== Saccharomyces cerevisiae GCD2 Translation initiation factor eIF2B subunit delta ==

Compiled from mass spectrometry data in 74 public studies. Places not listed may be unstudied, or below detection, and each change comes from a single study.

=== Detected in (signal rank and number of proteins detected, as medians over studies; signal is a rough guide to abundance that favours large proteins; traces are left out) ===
- cultured cells | no. 1200 of 3200 (69 studies, middle half 960 to 1500)
- meiotic cells | no. 1600 of 2600 (1 study)

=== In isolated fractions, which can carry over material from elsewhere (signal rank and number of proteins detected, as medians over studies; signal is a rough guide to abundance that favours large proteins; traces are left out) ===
- cultured cells, ribosomes | no. 400 of 1900 (1 study)
- cultured cells, 78,000 g pellet | no. 680 of 2800 (1 study)
- cultured cells, ER membranes, Rtn1 immunoisolation | no. 650 of 2300 (1 study)
- cultured cells, chromatin | no. 1100 of 4000 (1 study)
- cultured cells, nucleus | no. 1000 of 3400 (1 study)

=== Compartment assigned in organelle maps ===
- cytosol | yeast cells

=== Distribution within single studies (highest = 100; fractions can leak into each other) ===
- fractions of cultured cells: 78,000 g pellet 100, cytosol 91, 24,000 g pellet 56, 1,000 g pellet 52, down to 6,000 g pellet 38

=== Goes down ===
- 46 °C for 30 min vs 25 °C, in soluble fraction of Saccharomyces cerevisiae cultures: 2.7-fold (n=3)
- nitrogen limitation (C/N 50) vs carbon limitation, in Saccharomyces cerevisiae chemostat cultures at dilution rate 0.2 per hour: 1.3-fold (n=2)

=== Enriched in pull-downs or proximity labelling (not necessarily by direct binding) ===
- Dhh1-TAP pull-down vs total extract, in TAP-tag purifications from Saccharomyces cerevisiae cells vs total protein extract of Saccharomyces cerevisiae cells: quantified only in Dhh1 pull-down (n=3)

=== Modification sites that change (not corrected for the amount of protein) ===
- S10 phosphorylation (P12754): rapamycin for 1 h vs untreated, in npr1 deletion cells, in Saccharomyces cerevisiae cells grown in synthetic dextrose complete medium: 1.8-fold higher (n=3)
- S10 phosphorylation (P12754): nitrogen starvation vs exponential growth, wild type, in Saccharomyces cerevisiae wild-type cells grown in synthetic dextrose complete medium: 3.7-fold higher (n=6)
- S127 phosphorylation (P12754): rapamycin for 1 h vs untreated, in npr1 deletion cells, in Saccharomyces cerevisiae cells grown in synthetic dextrose complete medium: 2-fold higher (n=3)
- S8 phosphorylation (P12754): rapamycin for 1 h vs untreated, in npr1 deletion cells, in Saccharomyces cerevisiae cells grown in synthetic dextrose complete medium: 1.9-fold higher (n=3)
- S8 phosphorylation (P12754): nitrogen starvation vs exponential growth, wild type, in Saccharomyces cerevisiae wild-type cells grown in synthetic dextrose complete medium: 2.2-fold higher (n=6)
- T21 phosphorylation (P12754): rapamycin for 1 h vs untreated, in npr1 deletion cells, in Saccharomyces cerevisiae cells grown in synthetic dextrose complete medium: 1.9-fold higher (n=3)
- T21 phosphorylation (P12754): nitrogen starvation vs exponential growth, wild type, in Saccharomyces cerevisiae wild-type cells grown in synthetic dextrose complete medium: 3-fold higher (n=6)